NES, Nestin in Bos taurus

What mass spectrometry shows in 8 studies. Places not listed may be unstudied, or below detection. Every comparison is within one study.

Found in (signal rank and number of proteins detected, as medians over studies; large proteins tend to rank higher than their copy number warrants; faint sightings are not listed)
- MDBK cells; no. 9 of 3100 (1 study)
- MDBK cells (Bos taurus with Caprine alphaherpesvirus 1); no. 9 of 3100 (1 study)
- kidney; no. 170 of 5200 (1 study)
- arcuate nucleus; no. 230 of 4300 (1 study)
- corpus luteum; no. 160 of 1700 (1 study)
- testis; no. 460 of 4400 (1 study)
- endometrial epithelial cells; no. 380 of 1700 (1 study)
- cumulus cells; no. 590 of 2100 (1 study)

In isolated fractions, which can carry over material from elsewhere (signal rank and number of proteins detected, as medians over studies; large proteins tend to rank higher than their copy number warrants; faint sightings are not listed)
- ovarian cortex, decellularized extracellular matrix; no. 190 of 1900 (1 study)
- oviduct, decellularized extracellular matrix; no. 220 of 2500 (1 study)
- endometrium, decellularized extracellular matrix; no. 220 of 1900 (1 study)
- ovarian medulla, decellularized extracellular matrix; no. 350 of 2200 (1 study)

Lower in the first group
- corpus luteum of German Fleckvieh dairy cows; estrous cycle day 8-12 vs day 5-7: 1.5-fold (n=8)

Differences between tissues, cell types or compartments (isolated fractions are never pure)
- Bos taurus decellularized extracellular matrix; ovarian cortex vs ovarian medulla: 1.7-fold higher (n=10)